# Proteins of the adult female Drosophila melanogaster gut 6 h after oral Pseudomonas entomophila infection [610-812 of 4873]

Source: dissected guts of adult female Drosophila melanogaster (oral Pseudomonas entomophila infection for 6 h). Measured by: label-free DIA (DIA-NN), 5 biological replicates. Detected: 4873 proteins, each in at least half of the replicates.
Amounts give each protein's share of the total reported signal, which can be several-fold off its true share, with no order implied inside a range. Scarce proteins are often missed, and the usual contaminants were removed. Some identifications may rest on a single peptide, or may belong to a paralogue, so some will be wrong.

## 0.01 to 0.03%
Acyl-CoA-binding protein homolog (Acbp2); Acyl-CoA binding protein 3, isoform A (Acbp3); RE54693p (Acsx5); Alpha-actinin, sarcomeric (Actn); Adenosine deaminase (Adgf-A); Alanine--tRNA ligase, cytoplasmic (AlaRS); Alkaline phosphatase 4 (Alp4); Alpha-Esterase-5, isoform B (alpha-Est5); Coatomer subunit alpha (alphaCOP); Angiotensin-converting enzyme (Ance); Uncharacterized protein, isoform C (anon-WO0118547.268); Xaa-Pro aminopeptidase ApepP (ApepP); Palmitoyl-protein hydrolase (Apt1); Electrogenic aspartate/glutamate antiporter Aralar, mitochondrial (Aralar); Asparagine--tRNA ligase (AsnRS); ATP synthase subunit alpha (atpA) from Pseudomonas entomophila; Transmembrane emp24 domain-containing protein bai (bai); CG16985 protein (BcDNA:RE30174); Uncharacterized protein, isoform O (BcDNA:RH27395); T-complex protein 1 subunit alpha (CCT1); Chaperonin containing TCP1 subunit 6 (CCT6); T-complex protein 1 subunit theta (CCT8); Cdc42 homolog (Cdc42); Cell cycle control protein 50A (CDC50); RE08932p (CG11740).
Aldose 1-epimerase (CG12562); LD47544p (CG1733); NECAP-like protein CG9132 (CG9132); UPF0389 protein CG9231 (CG9231); Cdc42-interacting protein 4, isoform B (Cip4); CDGSH iron-sulfur domain protein (Cisd); Cytochrome c oxidase subunit 7A, mitochondrial (COX7A); RE59088p (CT16355); IP11925p (CT33083); C-terminal-binding protein (CtBP); Probable cytochrome P450 6a14 (Cyp6a14/Cyp6g1); AT03047p (Decay); BcDNA.GH02431 (Dic1); Ascorbate ferrireductase (transmembrane) (Dmel\CG10165); GH10454p (Dmel\CG10562); RE12410p (Dmel\CG10911); RE51612p (Dmel\CG11980); Nodal modulator 3 (Dmel\CG1371); Endoplasmic reticulum transmembrane protein (Dmel\CG13887); Bleomycin hydrolase (Dmel\CG1440); RE01453p (Dmel\CG15211); IP13321p (Dmel\CG15784); Peptidase S1 domain-containing protein (Dmel\CG18180); LD10016p (Dmel\CG2004); IP10114p (Dmel\CG33127).
Chitin-binding type-2 domain-containing protein (Dmel\CG34220); GH04039p (Dmel\CG3625); EG:BACR7A4.20 protein (Dmel\CG3706); GH06474p (Dmel\CG4377); Peptidase S1 domain-containing protein (Dmel\CG4653); 3-hydroxyisobutyryl-CoA hydrolase, mitochondrial (Dmel\CG5044); Thioredoxin-related transmembrane protein 1 (Dmel\CG5554); GH07340p (Dmel\CG7556); ATP-binding cassette sub-family F member 3 (Dmel\CG9330); Inositol-1-monophosphatase (Dmel\CG9391); Putative rRNA methyltransferase (dSpb1); Transmembrane emp24 domain-containing protein eca (eca); Elongation factor P (efp) from Pseudomonas entomophila; SD06560p (EG:22E5.5); EG:BACR42I17.2 protein (EG:BACR42I17.2); Eukaryotic translation initiation factor 4C (eIF1A); Eukaryotic translation initiation factor 3 subunit B (eIF3b); Eukaryotic translation initiation factor 3 subunit D-1 (eIF3d1); Eukaryotic translation initiation factor 3 subunit E (eIF3e); Eukaryotic translation initiation factor 3 subunit G-1 (eIF3g1); Eukaryotic translation initiation factor 3 subunit L (eIF3l); Eukaryotic translation initiation factor 3 subunit M (eIF3m); Eukaryotic initiation factor 4B (eIF4B); Eukaryotic translation initiation factor 4G1, isoform B (eIF4G1); Elongator complex protein 4 (Elp4).
Eukaryotic translation release factor 3, isoform A (eRF3); Adrenodoxin-like protein 1, mitochondrial (Fdx1); Ferritin (Fer1HCH); rRNA 2'-O-methyltransferase fibrillarin (Fib); 39 kDa FK506-binding nuclear protein (Fkbp39); AP-3 complex subunit delta (g); H/ACA ribonucleoprotein complex subunit 1 (Gar1); Glutamate--cysteine ligase (Gclc); Putative hydroxypyruvate isomerase (Gip); Glutactin (Glt); Bifunctional glutamate/proline--tRNA ligase (GluProRS); Glycogen phosphorylase (Glyp); Glycine--tRNA ligase (GlyRS); EG:25E8.1 protein (GRP170); Glutathione S-transferase D2 (GstD2); Glutathione S transferase E7 (GstE7); Glutathione S-transferase S1 (GstS1); Glutathione S transferase T1 (GstT1); ATP-dependent RNA helicase WM6 (Hel25E); Phosphotransferase (Hex-C); Hsc70Cb, isoform G (Hsc70Cb); Imaginal disk growth factor 6 (Idgf6); Translation initiation factor IF-2 (infB) from Pseudomonas entomophila; Serine protease 1 (Jon99Cii/Jon99Ciii); 3-dehydrosphinganine reductase (Kdsr).
Kinesin heavy chain (Khc); LD15586p (l(2)k09913); LD24471p (LD24471); Alpha-mannosidase (LManII); Alpha-mannosidase (LManV); Phosphatidate phosphatase (Lpin); E3 ubiquitin-protein ligase listerin (Ltn1); Maltase A3 (Mal-A3); Multiprotein bridging factor 1, isoform E (mbf1); Malic enzyme (Men); Myosin light chain alkali (Mlc1); Multidrug-Resistance like protein 1, isoform I (MRP); Large ribosomal subunit protein uL1m (mRpL1); Large ribosomal subunit protein mL66 (mRpS18A); Muscle-specific protein 300 kDa (Msp300); S-methyl-5'-thioadenosine phosphorylase (Mtap); Serine/threonine-protein phosphatase PP2A (mts); Single-stranded DNA-binding protein, mitochondrial (mtSSB); Integrin beta-PS (mys); NAD(P)H-hydrate epimerase (Naxe); Protein Nazo (Nazo); NADH dehydrogenase (Ubiquinone) 13 kDa B subunit (ND-13B); NADH dehydrogenase [ubiquinone] iron-sulfur protein 4, mitochondrial (ND-18); NADH dehydrogenase [ubiquinone] 1 alpha subcomplex subunit 8 (ND-19); NADH dehydrogenase [ubiquinone] iron-sulfur protein 3, mitochondrial (ND-30).
NADH dehydrogenase [ubiquinone] 1 alpha subcomplex subunit 10, mitochondrial (ND-42); Complex I-49kD (ND-49); NADH dehydrogenase [ubiquinone] 1 alpha subcomplex subunit 6 (ND-B14); NADH dehydrogenase [ubiquinone] 1 alpha subcomplex subunit 11 (ND-B14.7); NADH dehydrogenase [ubiquinone] 1 beta subcomplex subunit 9 (ND-B22); HL01062p (nebu); Neurochondrin homolog (Neurochondrin); Nucleoplasmin-like protein (Nlp); GEO07291p1 (Obp99c); Dynamin-like 120 kDa protein, mitochondrial (Opa1); Dolichyl-diphosphooligosaccharide--protein glycosyltransferase subunit 2 (OstDelta); GH11935p (Ostgamma); Peroxisomal membrane protein PEX16 (Pex16); Phosphoglycerate mutase (Pglym78); Peptidoglycan-recognition protein SB1 (PGRP-SB1); GM01519p (Pld3); Calcium-transporting ATPase (PMCA); Protein peanut (pnut); Proteasome subunit alpha type-6 (Prosalpha1); Proteasome subunit beta (Prosbeta4); Thioredoxin domain-containing protein 5 homolog (prtp); RNA-binding protein Pasilla (ps); Phosphoserine aminotransferase (Psat); Putative pterin-4-alpha-carbinolamine dehydratase (PSEEN3893) from Pseudomonas entomophila; UPF0312 protein PSEEN5043 (PSEEN5043) from Pseudomonas entomophila.
Ras-related protein Rab5 (Rab5); Ras-related protein Rab7 (Rab7); Ras-related protein Rac1 (Rac1/Rac2); Ras-related protein Rap1 (Rap1); NADP-retinol dehydrogenase (Rdh1); LD24793p (Ref1); Rhea, isoform B (rhea); Ras-like GTP-binding protein RhoL (RhoL); Guanine nucleotide exchange factor subunit Rich (Rich); Tubulin polymerization-promoting protein homolog (ringer); ATP-dependent RNA helicase p62 (Rm62/bel); Large ribosomal subunit protein uL1 (rplA) from Pseudomonas entomophila; Large ribosomal subunit protein uL6 (rplF) from Pseudomonas entomophila; Ribosome assembly factor mrt4 (RpLP0-like); Large ribosomal subunit protein bL25 (rplY) from Pseudomonas entomophila; Large ribosomal subunit protein bL27 (rpmA) from Pseudomonas entomophila; Probable 26S proteasome non-ATPase regulatory subunit 3 (Rpn3); Small ribosomal subunit protein uS7 (rpsG) from Pseudomonas entomophila; Small ribosomal subunit protein uS12 (rpsL) from Pseudomonas entomophila; Small ribosomal subunit protein uS17 (rpsQ) from Pseudomonas entomophila; Small ribosomal subunit protein bS18 (rpsR) from Pseudomonas entomophila; Small ribosomal subunit protein bS20 (rpsT) from Pseudomonas entomophila; Integrin alpha-PS3 (scb); Protein SEC13 homolog (Sec13); RE14391p (Sec63).
Seminal fluid protein 38D (Sfp38D); Serine hydroxymethyltransferase (Shmt); DnaJ homolog shv (shv); Small nuclear ribonucleoprotein-associated protein B (SmB); Sorbitol dehydrogenase (Sodh-1); Signal peptidase complex subunit 3 (Spase22-23); Myosin regulatory light chain sqh (sqh); Sulfide:quinone oxidoreductase, mitochondrial (Sqor); Signal recognition particle subunit SRP68 (Srp68); Prostaglandin E synthase 2 (Su(P)); Succinate--CoA ligase [ADP-forming] subunit beta (sucC) from Pseudomonas entomophila; Surfeit locus protein 4 homolog (Surf4); Troponin C, isoform 2 (TpnC47D/TpnC73F); Tripeptidyl-peptidase 2 (TppII); Heat shock protein 75 kDa, mitochondrial (Trap1); Thioredoxin-2 (Trx2); Tetraspanin (Tsp29Fa); Tetraspanin (Tsp42Eb); E1 ubiquitin-activating enzyme (Uba1); Uncoordinated 115a, isoform B (Unc-115a); Cytochrome b-c1 complex subunit 7 (UQCR-14); Valine--tRNA ligase (ValRS); Vanin-like protein 1 (vanin-like); Vinculin (Vinc); Widerborst, isoform H (wdb).
Carnitine O-palmitoyltransferase (whd); PDZ and LIM domain protein Zasp (Zasp52); Peptidylprolyl isomerase (zda).